# Liver proteome of newborn mice given a control microRNA mimic [1-457 of 5951]

Newborn mice received injections of a control microRNA mimic in the first days of life. They served as the comparison group for pups given a mimic of miR-497a-5p, a microRNA of the miR-15/16/195/424/497 family that represses genes for cell-cycle progression and growth signalling. Livers were perfused with saline, cleared of adjacent tissue and lysed whole for proteomic analysis.

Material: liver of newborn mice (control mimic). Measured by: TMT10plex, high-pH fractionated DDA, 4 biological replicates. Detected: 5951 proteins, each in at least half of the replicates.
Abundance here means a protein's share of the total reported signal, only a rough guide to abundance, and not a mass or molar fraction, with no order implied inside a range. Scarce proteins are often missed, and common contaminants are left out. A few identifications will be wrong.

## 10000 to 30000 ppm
symbol	name
H2ac15	Histone H2A type 1-K
H2bc14	Histone H2B type 1-M
H3c1	Histone H3.1
H4c1	Histone H4

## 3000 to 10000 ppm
gene name	description
Aldob	Fructose-bisphosphate aldolase B
Atp5f1a	ATP synthase F(1) complex subunit alpha, mitochondrial
Bhmt	Betaine--homocysteine S-methyltransferase 1
C3	Complement C3
Cps1	Carbamoyl-phosphate synthase [ammonia], mitochondrial
Eef1a1	Elongation factor 1-alpha 1
Eef2	Elongation factor 2
Glud1	Glutamate dehydrogenase 1, mitochondrial
Gm3839	Glyceraldehyde-3-phosphate dehydrogenase
Got2	Aspartate aminotransferase, mitochondrial
H1-2	Histone H1.2
Hadha	Trifunctional enzyme subunit alpha, mitochondrial
Hba	Hemoglobin subunit alpha
Hbb-bs	Beta-globin
Hmgcs2	Hydroxymethylglutaryl-CoA synthase, mitochondrial
Hsp90b1	Endoplasmin
Hspa5	Endoplasmic reticulum chaperone BiP
Hspd1	60 kDa heat shock protein, mitochondrial
Myh9	Myosin-9
P4hb	Protein disulfide-isomerase
Pc	Pyruvate carboxylase, mitochondrial
Pdia3	Protein disulfide-isomerase A3
Rrbp1	Ribosome-binding protein 1

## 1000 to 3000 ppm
gene	protein
Acaa2	3-ketoacyl-CoA thiolase, mitochondrial
Acad11	Acyl-CoA dehydrogenase family member 11
Acadm	Medium-chain specific acyl-CoA dehydrogenase, mitochondrial
Acadvl	Very long-chain specific acyl-CoA dehydrogenase, mitochondrial
Acat1	Acetyl-CoA acetyltransferase, mitochondrial
Aco2	Aconitate hydratase, mitochondrial
Acox1	Peroxisomal acyl-coenzyme A oxidase 1
Acsl1	Long-chain-fatty-acid--CoA ligase 1
Acsl5	Long-chain-fatty-acid--CoA ligase 5
Actn4	Alpha-actinin-4
Adh1	Alcohol dehydrogenase 1
Ahcy	Adenosylhomocysteinase
Akr1b7	Aldo-keto reductase family 1 member B7
Alb	Albumin
Aldh1l1	Cytosolic 10-formyltetrahydrofolate dehydrogenase
Aldh2	Aldehyde dehydrogenase, mitochondrial
Aldh4a1	Delta-1-pyrroline-5-carboxylate dehydrogenase, mitochondrial
Anxa6	Annexin A6
Apob	Apolipoprotein B-100
Ass1	Argininosuccinate synthase
Atp5f1b	ATP synthase F(1) complex catalytic subunit beta, mitochondrial
Bdh1	D-beta-hydroxybutyrate dehydrogenase, mitochondrial
Calr	Calreticulin
Cat	Catalase
Cct2	T-complex protein 1 subunit beta
Cct3	T-complex protein 1 subunit gamma
Cct5	T-complex protein 1 subunit epsilon
Cct8	T-complex protein 1 subunit theta
Ces1d	Carboxylesterase 1D
Cltc	Clathrin heavy chain 1
Cyp2d26	Cytochrome P450 2D26
Dbt	Lipoamide acyltransferase component of branched-chain alpha-keto acid dehydrogenase complex, mitochondrial
Dync1h1	Cytoplasmic dynein 1 heavy chain 1
Ehhadh	Peroxisomal bifunctional enzyme
Eif3a	Eukaryotic translation initiation factor 3 subunit A
Eno1	Alpha-enolase
Eprs1	Bifunctional glutamate/proline--tRNA ligase
Etfa	Electron transfer flavoprotein subunit alpha, mitochondrial
Etfb	Electron transfer flavoprotein subunit beta
Fabp1	Fatty acid-binding protein, liver
Fasn	Fatty acid synthase
Fbp1	Fructose-1,6-bisphosphatase 1
Flna	Filamin-A
Flnb	Filamin-B
Fn1	Fibronectin
Ftcd	Formimidoyltransferase-cyclodeaminase
Gpi	Glucose-6-phosphate isomerase
Gsta3	Glutathione S-transferase A3
H1-1	Histone H1.1
H1-5	Histone H1.5
H2ax	Histone H2AX
H2bc1	Histone H2B type 1-A
Hadh	Hydroxyacyl-coenzyme A dehydrogenase, mitochondrial
Hadhb	Trifunctional enzyme subunit beta, mitochondrial
Hdlbp	Vigilin
Hnrnpa2b1	Heterogeneous nuclear ribonucleoproteins A2/B1
Hnrnpm	Heterogeneous nuclear ribonucleoprotein M
Hnrnpu	Heterogeneous nuclear ribonucleoprotein U
Hpd	4-hydroxyphenylpyruvate dioxygenase
Hsp90ab1	Heat shock protein HSP 90-beta
Hspa8	Heat shock cognate 71 kDa protein
Hspa9	Stress-70 protein, mitochondrial
Hyou1	Hypoxia up-regulated protein 1
Idh1	Isocitrate dehydrogenase [NADP] cytoplasmic
Immt	MICOS complex subunit Mic60
Krt8	Keratin, type II cytoskeletal 8
Ldha	L-lactate dehydrogenase A chain
Lmna	Prelamin-A/C
Lmnb1	Lamin-B1
Lrp1	Prolow-density lipoprotein receptor-related protein 1
Mat1a	S-adenosylmethionine synthase isoform type-1
Mdh2	Malate dehydrogenase, mitochondrial
Mki67	Proliferation marker protein Ki-67
Msn	Moesin
Mthfd1	C-1-tetrahydrofolate synthase, cytoplasmic
Mttp	Microsomal triglyceride transfer protein large subunit
Myh8	Myosin-8
Ncl	Nucleolin
Nme2	Nucleoside diphosphate kinase B
Pabpc1	Polyadenylate-binding protein 1
Pdia4	Protein disulfide-isomerase A4
Pgk1	Phosphoglycerate kinase 1
Pgm1	Phosphoglucomutase-1
Pkm	Pyruvate kinase PKM
Plec	Plectin
Por	NADPH--cytochrome P450 reductase
Ppib	Peptidyl-prolyl cis-trans isomerase B
Prodh2	Hydroxyproline dehydrogenase
Pygl	Glycogen phosphorylase, liver form
Rab1a	Ras-related protein Rab-1A
Rdh7	Retinol dehydrogenase 7
Rgn	Regucalcin
Rpl3	Large ribosomal subunit protein uL3
Rpl31	Large ribosomal subunit protein eL31
Rpl34	Large ribosomal subunit protein eL34
Rpl4	Large ribosomal subunit protein uL4
Rpl5	Large ribosomal subunit protein uL18
Rpl6	Large ribosomal subunit protein eL6
Rpl7	Large ribosomal subunit protein uL30
Rpl7a	Large ribosomal subunit protein eL8
Rpl8	Large ribosomal subunit protein uL2
Rpn1	Dolichyl-diphosphooligosaccharide--protein glycosyltransferase subunit 1
Rps16	Small ribosomal subunit protein uS9
Rps18	Small ribosomal subunit protein uS13
Rps19	Small ribosomal subunit protein eS19
Rps3a	Small ribosomal subunit protein eS1
Rps4x	Small ribosomal subunit protein eS4
Rps6	Small ribosomal subunit protein eS6
Rps7	Small ribosomal subunit protein eS7
Rps9	Small ribosomal subunit protein uS4
Sardh	Sarcosine dehydrogenase, mitochondrial
Scp2	Sterol carrier protein 2
Sdha	Succinate dehydrogenase [ubiquinone] flavoprotein subunit, mitochondrial
Slc25a13	Electrogenic aspartate/glutamate antiporter SLC25A13, mitochondrial
Slc25a5	ADP/ATP translocase 2
Slc27a2	Long-chain fatty acid transport protein 2
Snd1	Staphylococcal nuclease domain-containing protein 1
Sord	Sorbitol dehydrogenase
Sptan1	Spectrin alpha chain, non-erythrocytic 1
Sptbn1	Spectrin beta chain, non-erythrocytic 1
Stip1	Stress-induced-phosphoprotein 1
Suclg2	Succinate--CoA ligase [GDP-forming] subunit beta, mitochondrial
Tf	Serotransferrin
Tkfc	Triokinase/FMN cyclase
Tkt	Transketolase
Tln1	Talin-1
Tpi1	Triosephosphate isomerase
Tpr	Nucleoprotein TPR
Ttn	Titin
Tuba4a	Tubulin alpha-4A chain
Uba1	Ubiquitin-like modifier-activating enzyme 1
Ugp2	UTP--glucose-1-phosphate uridylyltransferase
Ugt1a1	UDP-glucuronosyltransferase 1A1
Uox	Uricase
Vcp	Transitional endoplasmic reticulum ATPase
Vim	Vimentin
Ywhae	14-3-3 protein epsilon

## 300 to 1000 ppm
gene name	name
Aars1	Alanine--tRNA ligase, cytoplasmic
Aass	Alpha-aminoadipic semialdehyde synthase, mitochondrial
Abcd2	ATP-binding cassette sub-family D member 2
Abcd3	ATP-binding cassette sub-family D member 3
Acaca	Acetyl-CoA carboxylase 1
Acadl	Long-chain specific acyl-CoA dehydrogenase, mitochondrial
Acads	Short-chain specific acyl-CoA dehydrogenase, mitochondrial
Acat3	Acetyl-Coenzyme A acetyltransferase 3
Acly	ATP-citrate synthase
Aco1	Cytoplasmic aconitate hydratase
Acsm1	Acyl-coenzyme A synthetase ACSM1, mitochondrial
Actn1	Alpha-actinin-1
Actr3	Actin-related protein 3
Adh5	Alcohol dehydrogenase class-3
Adk	Adenosine kinase
Adrm1	Proteasomal ubiquitin receptor ADRM1
Afp	Alpha-fetoprotein
Agl	Glycogen debranching enzyme
Ahnak	AHNAK nucleoprotein (desmoyokin)
Aifm1	Apoptosis-inducing factor 1, mitochondrial
Ak2	Adenylate kinase 2, mitochondrial
Akr1a1	Aldo-keto reductase family 1 member A1
Akr1c6	Estradiol 17 beta-dehydrogenase 5
Aldh1b1	Aldehyde dehydrogenase X, mitochondrial
Aldh3a2	Aldehyde dehydrogenase family 3 member A2
Aldh6a1	Methylmalonate-semialdehyde/malonate-semialdehyde dehydrogenase [acylating], mitochondrial
Aldh7a1	Alpha-aminoadipic semialdehyde dehydrogenase
Aldh9a1	4-trimethylaminobutyraldehyde dehydrogenase
Aldoa	Fructose-bisphosphate aldolase A
Amdhd1	Probable imidazolonepropionase
Anxa1	Annexin A1
Anxa2	Annexin A2
Anxa4	Annexin A4
Anxa5	Annexin A5
Ap1b1	AP-1 complex subunit beta-1
Ap2a2	AP-2 complex subunit alpha-2
Ap2m1	AP-2 complex subunit mu
Apoa1	Apolipoprotein A-I
Apoe	Apolipoprotein E
Arcn1	Coatomer subunit delta
Arg1	Arginase-1
Arpc2	Actin-related protein 2/3 complex subunit 2
Asgr1	Asialoglycoprotein receptor 1
Asl	Argininosuccinate lyase
Atp1a1	Sodium/potassium-transporting ATPase subunit alpha-1
Atp5f1c	ATP synthase F(1) complex subunit gamma, mitochondrial
Atp5if1	ATPase inhibitor, mitochondrial
Atp5po	ATP synthase peripheral stalk subunit OSCP, mitochondrial
Bcap31	B-cell receptor-associated protein 31
Bzw1	eIF5-mimic protein 2
Cad	Multifunctional protein CAD
Cald1	Caldesmon 1
Cand1	Cullin-associated NEDD8-dissociated protein 1
Canx	Calnexin
Cap1	Adenylyl cyclase-associated protein 1
Capzb	F-actin-capping protein subunit beta
Cbr1	Carbonyl reductase [NADPH] 1
Cct4	T-complex protein 1 subunit delta
Cct6a	T-complex protein 1 subunit zeta
Cct7	T-complex protein 1 subunit eta
Cfl1	Cofilin-1
Chdh	Choline dehydrogenase, mitochondrial
Ckap4	Cytoskeleton-associated protein 4
Cluh	Clustered mitochondria protein homolog
Col14a1	Collagen alpha-1(XIV) chain
Col6a3	Collagen, type VI, alpha 3
Copa	Coatomer subunit alpha
Copg1	Coatomer subunit gamma-1
Cotl1	Coactosin-like protein
Cox4i1	Cytochrome c oxidase subunit 4 isoform 1, mitochondrial
Cox6c	Cytochrome c oxidase subunit 6C
Cpt1a	Carnitine O-palmitoyltransferase 1, liver isoform
Cpt2	Carnitine O-palmitoyltransferase 2, mitochondrial
Crot	Peroxisomal carnitine O-octanoyltransferase
Csad	Cysteine sulfinic acid decarboxylase
Cth	Cystathionine gamma-lyase
Ctnnd1	Catenin delta-1
Cyp2a12	Cytochrome P450 2A12
Cyp2c68	Cytochrome P450, family 2, subfamily c, polypeptide 68
Cyp2e1	Cytochrome P450 2E1
Cyp3a11	Cytochrome P450 3A11
Dars1	Aspartate--tRNA ligase, cytoplasmic
Ddb1	DNA damage-binding protein 1
Ddx1	ATP-dependent RNA helicase DDX1
Ddx3x	ATP-dependent RNA helicase DDX3X
Ddx5	Probable ATP-dependent RNA helicase DDX5
Decr1	2,4-dienoyl-CoA reductase [(3E)-enoyl-CoA-producing], mitochondrial
Dhrs1	Dehydrogenase/reductase SDR family member 1
Dhx9	ATP-dependent RNA helicase A
Dld	Dihydrolipoyl dehydrogenase, mitochondrial
Dlst	Dihydrolipoyllysine-residue succinyltransferase component of 2-oxoglutarate dehydrogenase complex, mitochondrial
Dmgdh	Dimethylglycine dehydrogenase, mitochondrial
Dpys	Dihydropyrimidinase
Dsp	Desmoplakin
Ech1	Delta(3,5)-Delta(2,4)-dienoyl-CoA isomerase, mitochondrial
Echs1	Enoyl-CoA hydratase, mitochondrial
Eea1	Early endosome antigen 1
Eef1d	Elongation factor 1-delta
Eef1g	Elongation factor 1-gamma
Eif1ax	Eukaryotic translation initiation factor 1A, X-chromosomal
Eif3c	Eukaryotic translation initiation factor 3 subunit C
Eif3l	Eukaryotic translation initiation factor 3 subunit L
Eif4a1	Eukaryotic initiation factor 4A-I
Eif4g1	Eukaryotic translation initiation factor 4 gamma 1
Eif5a	Eukaryotic translation initiation factor 5A-1
Ephx1	Epoxide hydrolase 1
Ephx2	Bifunctional epoxide hydrolase 2
Etfdh	Electron transfer flavoprotein-ubiquinone oxidoreductase, mitochondrial
Ezr	Ezrin
Fabp5	Fatty acid-binding protein 5
Fah	Fumarylacetoacetase
Fga	Fibrinogen alpha chain
Fh	Fumarate hydratase, mitochondrial
Fmo1	Flavin-containing monooxygenase 1
Ganab	Neutral alpha-glucosidase AB
Gart	Trifunctional purine biosynthetic protein adenosine-3
Gcn1	Stalled ribosome sensor GCN1
Gdi2	Rab GDP dissociation inhibitor beta
Glul	Glutamine synthetase
Golgb1	Golgi autoantigen, golgin subfamily b, macrogolgin 1
Got1	Aspartate aminotransferase, cytoplasmic
Gpd1	Glycerol-3-phosphate dehydrogenase [NAD(+)], cytoplasmic
Gpd2	Glycerol-3-phosphate dehydrogenase, mitochondrial
Gstm1	Glutathione S-transferase Mu 1
Gstp1	Glutathione S-transferase P 1
Gulo	L-gulonolactone oxidase
H1-0	Histone H1.0
H1-3	Histone H1.3
H1-4	Histone H1.4
H6pd	GDH/6PGL endoplasmic bifunctional protein
Hagh	Hydroxyacylglutathione hydrolase, mitochondrial
Hao1	2-Hydroxyacid oxidase 1
Hars1	Histidine--tRNA ligase, cytoplasmic
Hmgb1	High mobility group protein B1
Hmgb2	High mobility group protein B2
Hnrnpa3	Heterogeneous nuclear ribonucleoprotein A3
Hnrnpab	Heterogeneous nuclear ribonucleoprotein A/B
Hnrnpc	Heterogeneous nuclear ribonucleoproteins C1/C2
Hnrnpd	Heterogeneous nuclear ribonucleoprotein D0
Hnrnpk	Heterogeneous nuclear ribonucleoprotein K
Hsd11b1	11-beta-hydroxysteroid dehydrogenase 1
Hsd17b4	Peroxisomal multifunctional enzyme type 2
Hspa4	Heat shock 70 kDa protein 4
Hspg2	Basement membrane-specific heparan sulfate proteoglycan core protein
Idh2	Isocitrate dehydrogenase [NADP], mitochondrial
Igf2bp3	Insulin-like growth factor 2 mRNA-binding protein 3
Igf2r	Cation-independent mannose-6-phosphate receptor
Iqgap2	Ras GTPase-activating-like protein IQGAP2
Khsrp	Far upstream element-binding protein 2
Lap3	Cytosol aminopeptidase
Lars1	Leucine--tRNA ligase, cytoplasmic
Lcp1	Plastin-2
Lman1	Protein ERGIC-53
Lonp1	Lon protease homolog, mitochondrial
Lrpap1	Alpha-2-macroglobulin receptor-associated protein
Lrpprc	Leucine-rich PPR motif-containing protein, mitochondrial
Macf1	Microtubule-actin cross-linking factor 1, isoforms 1/2/3/4
Man2a1	Alpha-mannosidase 2
Maob	Amine oxidase [flavin-containing] B
Matr3	Matrin-3
Mcm3	DNA replication licensing factor MCM3
Mcm4	DNA replication licensing factor MCM4
Mcm5	DNA replication licensing factor MCM5
Mcm6	DNA replication licensing factor MCM6
Mdh1	Malate dehydrogenase, cytoplasmic
Mov10	Putative helicase MOV-10
Mt1	Metallothionein-1
Mtarc2	Mitochondrial amidoxime reducing component 2
Mybbp1a	Myb-binding protein 1A
Mydgf	Myeloid-derived growth factor
Myh10	Myosin-10
Myo18a	Unconventional myosin-XVIIIa
Myo1c	Unconventional myosin-Ic
Ndufs1	NADH-ubiquinone oxidoreductase 75 kDa subunit, mitochondrial
Nherf1	Na(+)/H(+) exchange regulatory cofactor NHE-RF1
Nipsnap1	Protein NipSnap homolog 1
Nono	Non-POU domain-containing octamer-binding protein
Npm1	Nucleophosmin
Numa1	Nuclear mitotic apparatus protein 1
Ogdh	2-oxoglutarate dehydrogenase complex component E1
Otc	Ornithine transcarbamylase, mitochondrial
Pa2g4	Proliferation-associated protein 2G4
Pabpc4	Polyadenylate-binding protein
Pah	Phenylalanine-4-hydroxylase
Paics	Bifunctional phosphoribosylaminoimidazole carboxylase/phosphoribosylaminoimidazole succinocarboxamide synthetase
Pck1	Phosphoenolpyruvate carboxykinase, cytosolic [GTP]
Pdcd6ip	Programmed cell death 6-interacting protein
Pdia6	Protein disulfide-isomerase A6
Pdzk1	Na(+)/H(+) exchange regulatory cofactor NHE-RF3
Pfn1	Profilin-1
Pgam1	Phosphoglycerate mutase 1
Phb1	Prohibitin 1
Phb2	Prohibitin-2
Pipox	Peroxisomal sarcosine oxidase
Pklr	Pyruvate kinase PKLR
Plg	Plasminogen
Plin2	Perilipin-2
Ppia	Peptidyl-prolyl cis-trans isomerase A
Prdx2	Peroxiredoxin-2
Psat1	Phosphoserine aminotransferase
Psma1	Proteasome subunit alpha type-1
Psma7	Proteasome subunit alpha type-7
Psmc2	26S proteasome regulatory subunit 7
Psmc5	26S proteasome regulatory subunit 8
Psmd1	26S proteasome non-ATPase regulatory subunit 1
Psmd11	26S proteasome non-ATPase regulatory subunit 11
Psmd2	26S proteasome non-ATPase regulatory subunit 2
Psmd3	26S proteasome non-ATPase regulatory subunit 3
Ptbp1	Polypyrimidine tract-binding protein 1
Pygb	Glycogen phosphorylase, brain form
Rab11b	Ras-related protein Rab-11B
Ranbp2	E3 SUMO-protein ligase RanBP2
Rars1	Arginine--tRNA ligase, cytoplasmic
Rbmx	RNA-binding motif protein, X chromosome
Rdx	Radixin
Rnf213	E3 ubiquitin-protein ligase RNF213
Rpl10a	Large ribosomal subunit protein uL1
Rpl11	Large ribosomal subunit protein uL5
Rpl12	Large ribosomal subunit protein uL11
Rpl13	Large ribosomal subunit protein eL13
Rpl13a	Large ribosomal subunit protein uL13
Rpl15	Large ribosomal subunit protein eL15
Rpl18	Large ribosomal subunit protein eL18
Rpl19	Large ribosomal subunit protein eL19
Rpl21	Large ribosomal subunit protein eL21
Rpl23a	Large ribosomal subunit protein uL23
Rpl24	Large ribosomal subunit protein eL24
Rpl26	Large ribosomal subunit protein uL24
Rpl27	Large ribosomal subunit protein eL27
Rpl28	Large ribosomal subunit protein eL28
Rpl35	Large ribosomal subunit protein uL29
Rpl35a	Large ribosomal subunit protein eL33
Rpl37a	Large ribosomal subunit protein eL43
Rplp0	Large ribosomal subunit protein uL10
Rps10	Small ribosomal subunit protein eS10
Rps11	Small ribosomal subunit protein uS17
Rps15a	Small ribosomal subunit protein uS8
Rps2	Small ribosomal subunit protein uS5
Rps20	Small ribosomal subunit protein uS10
Rps24	Small ribosomal subunit protein eS24
Rps27a	Ubiquitin-ribosomal protein eS31 fusion protein
Rps3	Small ribosomal subunit protein uS3
Rps5	Small ribosomal subunit protein uS7
Rps8	Small ribosomal subunit protein eS8
S100a9	Protein S100-A9
Sdhb	Succinate dehydrogenase [ubiquinone] iron-sulfur subunit, mitochondrial
Sec31a	Protein transport protein Sec31A
Sec61b	Protein transport protein Sec61 subunit beta
Selenbp1	Methanethiol oxidase
Septin7	Septin-7
Septin9	Septin-9
Sfpq	Splicing factor, proline- and glutamine-rich
Shmt1	Serine hydroxymethyltransferase, cytosolic
Shmt2	Serine hydroxymethyltransferase, mitochondrial
Slc25a4	ADP/ATP translocase 1
Slc27a5	Long-chain fatty acid transport protein 5
Smc1a	Structural maintenance of chromosomes protein 1A
Smc3	Structural maintenance of chromosomes protein 3
Snrnp200	U5 small nuclear ribonucleoprotein 200 kDa helicase
Snx2	Sorting nexin-2
Spta1	Spectrin alpha chain, erythrocytic 1
Sptb	Spectrin beta chain, erythrocytic
Srpra	Signal recognition particle receptor subunit alpha
Srsf1	Serine/arginine-rich splicing factor 1
Srsf2	Serine/arginine-rich splicing factor 2
Srsf3	Serine/arginine-rich splicing factor 3
Ssb	Lupus La protein homolog
Ssr3	Translocon-associated protein subunit gamma
Stt3a	Dolichyl-diphosphooligosaccharide--protein glycosyltransferase subunit STT3A
Sucla2	Succinate--CoA ligase [ADP-forming] subunit beta, mitochondrial
Syncrip	Heterogeneous nuclear ribonucleoprotein Q
Taldo1	Transaldolase
Tars1	Threonine--tRNA ligase 1, cytoplasmic
Tgm2	Protein-glutamine gamma-glutamyltransferase 2
Thrap3	Thyroid hormone receptor-associated protein 3
Tomm70	Mitochondrial import receptor subunit TOM70
Top2a	DNA topoisomerase 2-alpha
Tpm1	Tropomyosin alpha-1 chain
Tst	Thiosulfate sulfurtransferase
Tubb2a	Tubulin beta-2A chain
Tufm	Elongation factor Tu, mitochondrial
Ubtf	Nucleolar transcription factor 1
Uggt1	UDP-glucose:glycoprotein glucosyltransferase 1
Uqcrc1	Cytochrome b-c1 complex subunit 1, mitochondrial
Uqcrc2	Cytochrome b-c1 complex subunit 2, mitochondrial
Uroc1	Urocanate hydratase
Uso1	General vesicular transport factor p115
Vars1	Valine--tRNA ligase
Vcl	Vinculin
Vdac3	Non-selective voltage-gated ion channel VDAC3
Vwa8	von Willebrand factor A domain-containing protein 8
Wdr1	WD repeat-containing protein 1
Ywhag	14-3-3 protein gamma

Hepatocyte metabolism is prominent near the top: carbamoyl-phosphate synthase and argininosuccinate synthase of the urea cycle, aldolase B and fructose-1,6-bisphosphatase of gluconeogenesis, HMG-CoA synthase 2 of ketogenesis, and betaine–homocysteine methyltransferase. Core histones lead the list, in keeping with a densely cellular, growing organ. The neonatal liver still makes blood cells, so hemoglobin chains are expected here despite perfusion.